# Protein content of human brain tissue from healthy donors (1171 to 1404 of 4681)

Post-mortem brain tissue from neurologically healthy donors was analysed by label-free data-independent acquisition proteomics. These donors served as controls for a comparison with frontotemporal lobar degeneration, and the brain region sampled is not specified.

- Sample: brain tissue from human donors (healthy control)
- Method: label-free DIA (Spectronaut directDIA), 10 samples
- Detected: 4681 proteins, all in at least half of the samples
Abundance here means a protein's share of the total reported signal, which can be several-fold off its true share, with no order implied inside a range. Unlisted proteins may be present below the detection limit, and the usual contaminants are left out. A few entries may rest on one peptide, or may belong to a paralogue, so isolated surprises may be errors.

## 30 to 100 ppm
{"gene": "AAK1", "protein_id": "Q2M2I8", "name": "AP2-associated protein kinase 1"}
{"gene": "AASDHPPT", "protein_id": "Q9NRN7", "name": "L-aminoadipate-semialdehyde dehydrogenase-phosphopantetheinyl transferase"}
{"gene": "ABI1", "protein_id": "Q8IZP0", "name": "Abl interactor 1"}
{"gene": "ABLIM1", "protein_id": "O14639", "name": "Actin-binding LIM protein 1"}
{"gene": "ACAD9", "protein_id": "Q9H845", "name": "Complex I assembly factor ACAD9, mitochondrial"}
{"gene": "ACSL1", "protein_id": "P33121", "name": "Long-chain-fatty-acid--CoA ligase 1"}
{"gene": "ACY1", "protein_id": "Q03154", "name": "Aminoacylase-1"}
{"gene": "ADAMTS9", "protein_id": "Q9P2N4", "name": "A disintegrin and metalloproteinase with thrombospondin motifs 9"}
{"gene": "AGFG1", "protein_id": "P52594", "name": "Arf-GAP domain and FG repeat-containing protein 1"}
{"gene": "AGPAT3", "protein_id": "Q9NRZ7", "name": "1-acyl-sn-glycerol-3-phosphate acyltransferase gamma"}
{"gene": "AIMP1", "protein_id": "Q12904", "name": "Aminoacyl tRNA synthase complex-interacting multifunctional protein 1"}
{"gene": "AK4", "protein_id": "P27144", "name": "Adenylate kinase 4, mitochondrial"}
{"gene": "ALDH1B1", "protein_id": "P30837", "name": "Aldehyde dehydrogenase X, mitochondrial"}
{"gene": "ALYREF", "protein_id": "Q86V81", "name": "THO complex subunit 4"}
{"gene": "AP1G1", "protein_id": "O43747", "name": "AP-1 complex subunit gamma-1"}
{"gene": "APOOL", "protein_id": "Q6UXV4", "name": "MICOS complex subunit MIC27"}
{"gene": "ARCN1", "protein_id": "P48444", "name": "Coatomer subunit delta"}
{"gene": "ARHGAP26", "protein_id": "Q9UNA1", "name": "Rho GTPase-activating protein 26"}
{"gene": "ARL15", "protein_id": "Q9NXU5", "name": "ADP-ribosylation factor-like protein 15"}
{"gene": "ATG3", "protein_id": "Q9NT62", "name": "Ubiquitin-like-conjugating enzyme ATG3"}
{"gene": "ATP6V0D2", "protein_id": "Q8N8Y2", "name": "V-type proton ATPase subunit d 2"}
{"gene": "ATP6V1G1", "protein_id": "O75348", "name": "V-type proton ATPase subunit G 1"}
{"gene": "ATP9A", "protein_id": "O75110", "name": "Probable phospholipid-transporting ATPase IIA"}
{"gene": "BCAP29", "protein_id": "Q9UHQ4", "name": "B-cell receptor-associated protein 29"}
{"gene": "BCORP1", "protein_id": "Q8N888", "name": "Putative BCoR-like protein 2"}
{"gene": "BLTP1", "protein_id": "Q2LD37", "name": "Bridge-like lipid transfer protein family member 1"}
{"gene": "BPNT1", "protein_id": "O95861", "name": "3'(2'),5'-bisphosphate nucleotidase 1"}
{"gene": "BZW1", "protein_id": "Q7L1Q6", "name": "eIF5-mimic protein 2"}
{"gene": "C19orf12", "protein_id": "Q9NSK7", "name": "Protein C19orf12"}
{"gene": "C2CD5", "protein_id": "Q86YS7", "name": "C2 domain-containing protein 5"}
{"gene": "CA14", "protein_id": "Q9ULX7", "name": "Carbonic anhydrase 14"}
{"gene": "CACNA1G", "protein_id": "O43497", "name": "Voltage-dependent T-type calcium channel subunit alpha-1G"}
{"gene": "CADPS2", "protein_id": "Q86UW7", "name": "Calcium-dependent secretion activator 2"}
{"gene": "CARNS1", "protein_id": "A5YM72", "name": "Carnosine synthase 1"}
{"gene": "CCDC141", "protein_id": "Q6ZP82", "name": "Coiled-coil domain-containing protein 141"}
{"gene": "CDC42EP4", "protein_id": "Q9H3Q1", "name": "Cdc42 effector protein 4"}
{"gene": "CDH4", "protein_id": "P55283", "name": "Cadherin-4"}
{"gene": "CDK5", "protein_id": "Q00535", "name": "Cyclin-dependent kinase 5"}
{"gene": "CHM", "protein_id": "P24386", "name": "Rab proteins geranylgeranyltransferase component A 1"}
{"gene": "CHP1", "protein_id": "Q99653", "name": "Calcineurin B homologous protein 1"}
{"gene": "CLEC2L", "protein_id": "P0C7M8", "name": "C-type lectin domain family 2 member L"}
{"gene": "CLPX", "protein_id": "O76031", "name": "ATP-dependent clpX-like chaperone, mitochondrial"}
{"gene": "CNK3/IPCEF1", "protein_id": "G9CGD6", "name": "CNK3/IPCEF1 fusion protein"}
{"gene": "COQ10B", "protein_id": "Q9H8M1", "name": "Coenzyme Q-binding protein COQ10 homolog B, mitochondrial"}
{"gene": "CPLX1", "protein_id": "O14810", "name": "Complexin-1"}
{"gene": "CPNE6", "protein_id": "O95741", "name": "Copine-6"}
{"gene": "CTNNA2", "protein_id": "P26232", "name": "Catenin alpha-2"}
{"gene": "CTNND2", "protein_id": "Q9UQB3", "name": "Catenin delta-2"}
{"gene": "DAZAP1", "protein_id": "Q96EP5", "name": "DAZ-associated protein 1"}
{"gene": "DGKA", "protein_id": "P23743", "name": "Diacylglycerol kinase alpha"}
{"gene": "DGUOK", "protein_id": "Q16854", "name": "Deoxyguanosine kinase, mitochondrial"}
{"gene": "DIP2B", "protein_id": "Q9P265", "name": "Disco-interacting protein 2 homolog B"}
{"gene": "DNAJA1", "protein_id": "P31689", "name": "DnaJ homolog subfamily A member 1"}
{"gene": "DNAJA3", "protein_id": "Q96EY1", "name": "DnaJ homolog subfamily A member 3, mitochondrial"}
{"gene": "DOC2A", "protein_id": "Q14183", "name": "Double C2-like domain-containing protein alpha"}
{"gene": "ECI1", "protein_id": "P42126", "name": "Enoyl-CoA delta isomerase 1, mitochondrial"}
{"gene": "EHD2", "protein_id": "Q9NZN4", "name": "EH domain-containing protein 2"}
{"gene": "EIF3B", "protein_id": "P55884", "name": "Eukaryotic translation initiation factor 3 subunit B"}
{"gene": "EIF3E", "protein_id": "P60228", "name": "Eukaryotic translation initiation factor 3 subunit E"}
{"gene": "ENAH", "protein_id": "Q8N8S7", "name": "Protein enabled homolog"}
{"gene": "ERG28", "protein_id": "Q9UKR5", "name": "Ergosterol biosynthetic protein 28 homolog"}
{"gene": "EXOC2", "protein_id": "Q96KP1", "name": "Exocyst complex component 2"}
{"gene": "EXOG", "protein_id": "Q9Y2C4", "name": "Nuclease EXOG, mitochondrial"}
{"gene": "FAF1", "protein_id": "Q9UNN5", "name": "FAS-associated factor 1"}
{"gene": "FAM162B", "protein_id": "Q5T6X4", "name": "Protein FAM162B"}
{"gene": "FKBP1A", "protein_id": "P62942", "name": "Peptidyl-prolyl cis-trans isomerase FKBP1A"}
{"gene": "GABRA1", "protein_id": "P14867", "name": "Gamma-aminobutyric acid receptor subunit alpha-1"}
{"gene": "GABRB2", "protein_id": "P47870", "name": "Gamma-aminobutyric acid receptor subunit beta-2"}
{"gene": "GABRB3", "protein_id": "P28472", "name": "Gamma-aminobutyric acid receptor subunit beta-3"}
{"gene": "GABRG1", "protein_id": "Q8N1C3", "name": "Gamma-aminobutyric acid receptor subunit gamma-1"}
{"gene": "GAD2", "protein_id": "Q05329", "name": "Glutamate decarboxylase 2"}
{"gene": "GAMT", "protein_id": "Q14353", "name": "Guanidinoacetate N-methyltransferase"}
{"gene": "GGA1", "protein_id": "Q9UJY5", "name": "ADP-ribosylation factor-binding protein GGA1"}
{"gene": "GGCT", "protein_id": "O75223", "name": "Gamma-glutamylcyclotransferase"}
{"gene": "GMPS", "protein_id": "P49915", "name": "GMP synthase [glutamine-hydrolyzing]"}
{"gene": "GOLGA7", "protein_id": "Q7Z5G4", "name": "Golgin subfamily A member 7"}
{"gene": "GRIA3", "protein_id": "P42263", "name": "Glutamate receptor 3"}
{"gene": "GRM3", "protein_id": "Q14832", "name": "Metabotropic glutamate receptor 3"}
{"gene": "HDAC11", "protein_id": "Q96DB2", "name": "Histone deacetylase 11"}
{"gene": "HGS", "protein_id": "O14964", "name": "Hepatocyte growth factor-regulated tyrosine kinase substrate"}
{"gene": "HNMT", "protein_id": "P50135", "name": "Histamine N-methyltransferase"}
{"gene": "HNRNPH1", "protein_id": "P31943", "name": "Heterogeneous nuclear ribonucleoprotein H"}
{"gene": "HSPB8", "protein_id": "Q9UJY1", "name": "Heat shock protein beta-8"}
{"gene": "HSPBP1", "protein_id": "Q9NZL4", "name": "Hsp70-binding protein 1"}
{"gene": "ILVBL", "protein_id": "A1L0T0", "name": "2-hydroxyacyl-CoA lyase 2"}
{"gene": "INPP4A", "protein_id": "Q96PE3", "name": "Inositol polyphosphate-4-phosphatase type I A"}
{"gene": "INPP5A", "protein_id": "Q14642", "name": "Inositol polyphosphate-5-phosphatase A"}
{"gene": "JUP", "protein_id": "P14923", "name": "Junction plakoglobin"}
{"gene": "KATNAL1", "protein_id": "Q9BW62", "name": "Katanin p60 ATPase-containing subunit A-like 1"}
{"gene": "KAZN", "protein_id": "Q674X7", "name": "Kazrin"}
{"gene": "KCTD5", "protein_id": "Q9NXV2", "name": "BTB/POZ domain-containing protein KCTD5"}
{"gene": "KHDRBS1", "protein_id": "Q07666", "name": "KH domain-containing, RNA-binding, signal transduction-associated protein 1"}
{"gene": "KIAA0513", "protein_id": "O60268", "name": "Uncharacterized protein KIAA0513"}
{"gene": "KIF1A", "protein_id": "Q12756", "name": "Kinesin-like protein KIF1A"}
{"gene": "KPNA3", "protein_id": "O00505", "name": "Importin subunit alpha-4"}
{"gene": "KYAT1", "protein_id": "Q16773", "name": "Kynurenine--oxoglutarate transaminase 1"}
{"gene": "LENG9", "protein_id": "Q96B70", "name": "Leukocyte receptor cluster member 9"}
{"gene": "LETMD1", "protein_id": "Q6P1Q0", "name": "LETM1 domain-containing protein 1"}
{"gene": "LRRK1", "protein_id": "Q38SD2", "name": "Leucine-rich repeat serine/threonine-protein kinase 1"}
{"gene": "LSM3", "protein_id": "P62310", "name": "U6 snRNA-associated Sm-like protein LSm3"}
{"gene": "LYRM7", "protein_id": "Q5U5X0", "name": "Complex III assembly factor LYRM7"}
{"gene": "M6PR", "protein_id": "P20645", "name": "Cation-dependent mannose-6-phosphate receptor"}
{"gene": "MARCKSL1", "protein_id": "P49006", "name": "MARCKS-related protein"}
{"gene": "MBOAT7", "protein_id": "Q96N66", "name": "Membrane-bound acylglycerophosphatidylinositol O-acyltransferase MBOAT7"}
{"gene": "MECP2", "protein_id": "P51608", "name": "Methyl-CpG-binding protein 2"}
{"gene": "METTL26", "protein_id": "Q96S19", "name": "Methyltransferase-like 26"}
{"gene": "MFSD6", "protein_id": "Q6ZSS7", "name": "Major facilitator superfamily domain-containing protein 6"}
{"gene": "MGST2", "protein_id": "Q99735", "name": "Microsomal glutathione S-transferase 2"}
{"gene": "MLC1", "protein_id": "Q15049", "name": "Membrane protein MLC1"}
{"gene": "MMAB", "protein_id": "Q96EY8", "name": "Corrinoid adenosyltransferase MMAB"}
{"gene": "MPDU1", "protein_id": "O75352", "name": "Mannose-P-dolichol utilization defect 1 protein"}
{"gene": "MRAS", "protein_id": "O14807", "name": "Ras-related protein M-Ras"}
{"gene": "MROH2B", "protein_id": "Q7Z745", "name": "Maestro heat-like repeat-containing protein family member 2B"}
{"gene": "MRPS2", "protein_id": "Q9Y399", "name": "Small ribosomal subunit protein uS2m"}
{"gene": "MT-ND2", "protein_id": "P03891", "name": "NADH-ubiquinone oxidoreductase chain 2"}
{"gene": "MT-ND5", "protein_id": "P03915", "name": "NADH-ubiquinone oxidoreductase chain 5"}
{"gene": "MTHFD1", "protein_id": "P11586", "name": "C-1-tetrahydrofolate synthase, cytoplasmic"}
{"gene": "MUC16", "protein_id": "Q8WXI7", "name": "Mucin-16"}
{"gene": "MYEF2", "protein_id": "Q9P2K5", "name": "Myelin expression factor 2"}
{"gene": "NAXD", "protein_id": "Q8IW45", "name": "ATP-dependent (S)-NAD(P)H-hydrate dehydratase"}
{"gene": "NCK1", "protein_id": "P16333", "name": "SH2/SH3 adapter protein NCK1"}
{"gene": "NDUFB5", "protein_id": "O43674", "name": "NADH dehydrogenase [ubiquinone] 1 beta subcomplex subunit 5, mitochondrial"}
{"gene": "NDUFB7", "protein_id": "P17568", "name": "NADH dehydrogenase [ubiquinone] 1 beta subcomplex subunit 7"}
{"gene": "NKTR", "protein_id": "P30414", "name": "NK-tumor recognition protein"}
{"gene": "NSDHL", "protein_id": "Q15738", "name": "Sterol-4-alpha-carboxylate 3-dehydrogenase, decarboxylating"}
{"gene": "OGDH", "protein_id": "Q02218", "name": "2-oxoglutarate dehydrogenase complex component E1"}
{"gene": "OPALIN", "protein_id": "Q96PE5", "name": "Opalin"}
{"gene": "OR52H1", "protein_id": "Q8NGJ2", "name": "Olfactory receptor 52H1"}
{"gene": "OSBPL1A", "protein_id": "Q9BXW6", "name": "Oxysterol-binding protein-related protein 1"}
{"gene": "PCYOX1L", "protein_id": "Q8NBM8", "name": "Prenylcysteine oxidase 1-like"}
{"gene": "PDCD5", "protein_id": "O14737", "name": "Programmed cell death protein 5"}
{"gene": "PDE6D", "protein_id": "O43924", "name": "Retinal rod rhodopsin-sensitive cGMP 3',5'-cyclic phosphodiesterase subunit delta"}
{"gene": "PLIN3", "protein_id": "O60664", "name": "Perilipin-3"}
{"gene": "PLPBP", "protein_id": "O94903", "name": "Pyridoxal phosphate homeostasis protein"}
{"gene": "POMGNT2", "protein_id": "Q8NAT1", "name": "Protein O-linked-mannose beta-1,4-N-acetylglucosaminyltransferase 2"}
{"gene": "PPCS", "protein_id": "Q9HAB8", "name": "Phosphopantothenate--cysteine ligase"}
{"gene": "PPIAL4G", "protein_id": "P0DN37", "name": "Peptidyl-prolyl cis-trans isomerase A-like 4G"}
{"gene": "PPIL3", "protein_id": "Q9H2H8", "name": "Peptidyl-prolyl cis-trans isomerase-like 3"}
{"gene": "PPM1E", "protein_id": "Q8WY54", "name": "Protein phosphatase 1E"}
{"gene": "PPM1H", "protein_id": "Q9ULR3", "name": "Protein phosphatase 1H"}
{"gene": "PPP2R2A", "protein_id": "P63151", "name": "Serine/threonine-protein phosphatase 2A 55 kDa regulatory subunit B alpha isoform"}
{"gene": "PPP2R5C", "protein_id": "Q13362", "name": "Serine/threonine-protein phosphatase 2A 56 kDa regulatory subunit gamma isoform"}
{"gene": "PRKCA", "protein_id": "P17252", "name": "Protein kinase C alpha type"}
{"gene": "PRUNE2", "protein_id": "Q8WUY3", "name": "Protein prune homolog 2"}
{"gene": "PSIP1", "protein_id": "O75475", "name": "PC4 and SFRS1-interacting protein"}
{"gene": "PSMC4", "protein_id": "P43686", "name": "26S proteasome regulatory subunit 6B"}
{"gene": "PSMC5", "protein_id": "P62195", "name": "26S proteasome regulatory subunit 8"}
{"gene": "PSMC6", "protein_id": "P62333", "name": "26S proteasome regulatory subunit 10B"}
{"gene": "PSMD1", "protein_id": "Q99460", "name": "26S proteasome non-ATPase regulatory subunit 1"}
{"gene": "PSMD13", "protein_id": "Q9UNM6", "name": "26S proteasome non-ATPase regulatory subunit 13"}
{"gene": "PSMD5", "protein_id": "Q16401", "name": "26S proteasome non-ATPase regulatory subunit 5"}
{"gene": "PSMD7", "protein_id": "P51665", "name": "26S proteasome non-ATPase regulatory subunit 7"}
{"gene": "PTGFRN", "protein_id": "Q9P2B2", "name": "Prostaglandin F2 receptor negative regulator"}
{"gene": "PTK2", "protein_id": "Q05397", "name": "Focal adhesion kinase 1"}
{"gene": "PTK2B", "protein_id": "Q14289", "name": "Protein-tyrosine kinase 2-beta"}
{"gene": "QKI", "protein_id": "Q96PU8", "name": "KH domain-containing RNA-binding protein QKI"}
{"gene": "RAP1GAP", "protein_id": "P47736", "name": "Rap1 GTPase-activating protein 1"}
{"gene": "RAPSN", "protein_id": "Q13702", "name": "43 kDa receptor-associated protein of the synapse"}
{"gene": "RCAN1", "protein_id": "P53805", "name": "Calcipressin-1"}
{"gene": "RECQL", "protein_id": "P46063", "name": "ATP-dependent DNA helicase Q1"}
{"gene": "REEP1", "protein_id": "Q9H902", "name": "Receptor expression-enhancing protein 1"}
{"gene": "RGL2", "protein_id": "O15211", "name": "Ral guanine nucleotide dissociation stimulator-like 2"}
{"gene": "RGN", "protein_id": "Q15493", "name": "Regucalcin"}
{"gene": "RIMS3", "protein_id": "Q9UJD0", "name": "Regulating synaptic membrane exocytosis protein 3"}
{"gene": "RIOK2", "protein_id": "Q9BVS4", "name": "Serine/threonine-protein kinase RIO2"}
{"gene": "RMND1", "protein_id": "Q9NWS8", "name": "Required for meiotic nuclear division protein 1 homolog"}
{"gene": "RPA3", "protein_id": "P35244", "name": "Replication protein A 14 kDa subunit"}
{"gene": "RPL18", "protein_id": "Q07020", "name": "Large ribosomal subunit protein eL18"}
{"gene": "RPL28", "protein_id": "P46779", "name": "Large ribosomal subunit protein eL28"}
{"gene": "RPL7", "protein_id": "P18124", "name": "Large ribosomal subunit protein uL30"}
{"gene": "RPS13", "protein_id": "P62277", "name": "Small ribosomal subunit protein uS15"}
{"gene": "RPS4X", "protein_id": "P62701", "name": "Small ribosomal subunit protein eS4, X isoform"}
{"gene": "RTN4IP1", "protein_id": "Q8WWV3", "name": "NAD(P)H oxidoreductase RTN4IP1, mitochondrial"}
{"gene": "RUNDC3A", "protein_id": "Q59EK9", "name": "RUN domain-containing protein 3A"}
{"gene": "S100A16", "protein_id": "Q96FQ6", "name": "Protein S100-A16"}
{"gene": "SAT2", "protein_id": "Q96F10", "name": "Thialysine N-epsilon-acetyltransferase"}
{"gene": "SBF1", "protein_id": "O95248", "name": "Myotubularin-related protein 5"}
{"gene": "SCAMP1", "protein_id": "O15126", "name": "Secretory carrier-associated membrane protein 1"}
{"gene": "SCD5", "protein_id": "Q86SK9", "name": "Stearoyl-CoA desaturase 5"}
{"gene": "SCRN2", "protein_id": "Q96FV2", "name": "Secernin-2"}
{"gene": "SERPINB9", "protein_id": "P50453", "name": "Serpin B9"}
{"gene": "SF3B3", "protein_id": "Q15393", "name": "Splicing factor 3B subunit 3"}
{"gene": "SH3GLB1", "protein_id": "Q9Y371", "name": "Endophilin-B1"}
{"gene": "SIRT3", "protein_id": "Q9NTG7", "name": "NAD-dependent protein deacetylase sirtuin-3, mitochondrial"}
{"gene": "SLC16A2", "protein_id": "P36021", "name": "Monocarboxylate transporter 8"}
{"gene": "SLC22A23", "protein_id": "A1A5C7", "name": "Solute carrier family 22 member 23"}
{"gene": "SLC25A46", "protein_id": "Q96AG3", "name": "Mitochondrial outer membrane protein SLC25A46"}
{"gene": "SLC41A3", "protein_id": "Q96GZ6", "name": "Solute carrier family 41 member 3"}
{"gene": "SLC7A8", "protein_id": "Q9UHI5", "name": "Large neutral amino acids transporter small subunit 2"}
{"gene": "SLC9A1", "protein_id": "P19634", "name": "Sodium/hydrogen exchanger 1"}
{"gene": "SMS", "protein_id": "P52788", "name": "Spermine synthase"}
{"gene": "SNRPB", "protein_id": "P14678", "name": "Small nuclear ribonucleoprotein-associated proteins B and B'"}
{"gene": "SNRPD1", "protein_id": "P62314", "name": "Small nuclear ribonucleoprotein Sm D1"}
{"gene": "SNTB2", "protein_id": "Q13425", "name": "Beta-2-syntrophin"}
{"gene": "SNX2", "protein_id": "O60749", "name": "Sorting nexin-2"}
{"gene": "SNX5", "protein_id": "Q9Y5X3", "name": "Sorting nexin-5"}
{"gene": "SRP14", "protein_id": "P37108", "name": "Signal recognition particle 14 kDa protein"}
{"gene": "SSB", "protein_id": "P05455", "name": "Lupus La protein"}
{"gene": "SUMO3", "protein_id": "P55854", "name": "Small ubiquitin-related modifier 3"}
{"gene": "SURF1", "protein_id": "Q15526", "name": "Surfeit locus protein 1"}
{"gene": "TANGO2", "protein_id": "Q6ICL3", "name": "Transport and Golgi organization protein 2 homolog"}
{"gene": "TBCA", "protein_id": "O75347", "name": "Tubulin-specific chaperone A"}
{"gene": "TBL3", "protein_id": "Q12788", "name": "Transducin beta-like protein 3"}
{"gene": "TGM2", "protein_id": "P21980", "name": "Protein-glutamine gamma-glutamyltransferase 2"}
{"gene": "TIA1", "protein_id": "P31483", "name": "Cytotoxic granule associated RNA binding protein TIA1"}
{"gene": "TIMM22", "protein_id": "Q9Y584", "name": "Mitochondrial import inner membrane translocase subunit Tim22"}
{"gene": "TIMM50", "protein_id": "Q3ZCQ8", "name": "Mitochondrial import inner membrane translocase subunit TIM50"}
{"gene": "TK2", "protein_id": "O00142", "name": "Thymidine kinase 2, mitochondrial"}
{"gene": "TM9SF2", "protein_id": "Q99805", "name": "Transmembrane 9 superfamily member 2"}
{"gene": "TMEM163", "protein_id": "Q8TC26", "name": "Transmembrane protein 163"}
{"gene": "TMEM177", "protein_id": "Q53S58", "name": "Transmembrane protein 177"}
{"gene": "TMEM245", "protein_id": "Q9H330", "name": "Transmembrane protein 245"}
{"gene": "TMEM9B", "protein_id": "Q9NQ34", "name": "Transmembrane protein 9B"}
{"gene": "TMLHE", "protein_id": "Q9NVH6", "name": "Trimethyllysine dioxygenase, mitochondrial"}
{"gene": "TMX3", "protein_id": "Q96JJ7", "name": "Protein disulfide-isomerase TMX3"}
{"gene": "TNPO1", "protein_id": "Q92973", "name": "Transportin-1"}
{"gene": "TOM1", "protein_id": "O60784", "name": "Target of Myb1 membrane trafficking protein"}
{"gene": "TOM1L2", "protein_id": "Q6ZVM7", "name": "TOM1-like protein 2"}
{"gene": "TOMM40L", "protein_id": "Q969M1", "name": "Mitochondrial import receptor subunit TOM40B"}
{"gene": "TRAPPC3", "protein_id": "O43617", "name": "Trafficking protein particle complex subunit 3"}
{"gene": "TTC7B", "protein_id": "Q86TV6", "name": "Tetratricopeptide repeat protein 7B"}
{"gene": "TTL", "protein_id": "Q8NG68", "name": "Tubulin--tyrosine ligase"}
{"gene": "TUFT1", "protein_id": "Q9NNX1", "name": "Tuftelin"}
{"gene": "TWF1", "protein_id": "Q12792", "name": "Twinfilin-1"}
{"gene": "UBFD1", "protein_id": "O14562", "name": "Ubiquitin domain-containing protein UBFD1"}
{"gene": "UBXN1", "protein_id": "Q04323", "name": "UBX domain-containing protein 1"}
{"gene": "UFD1", "protein_id": "Q92890", "name": "Ubiquitin recognition factor in ER-associated degradation protein 1"}
{"gene": "VAMP1", "protein_id": "P23763", "name": "Vesicle-associated membrane protein 1"}
{"gene": "VRK1", "protein_id": "Q99986", "name": "Serine/threonine-protein kinase VRK1"}
{"gene": "WDR13", "protein_id": "Q9H1Z4", "name": "WD repeat-containing protein 13"}
{"gene": "WDR19", "protein_id": "Q8NEZ3", "name": "WD repeat-containing protein 19"}
{"gene": "WFS1", "protein_id": "O76024", "name": "Wolframin"}
{"gene": "YOD1", "protein_id": "Q5VVQ6", "name": "Ubiquitin thioesterase OTU1"}
{"gene": "ZNF592", "protein_id": "Q92610", "name": "Zinc finger protein 592"}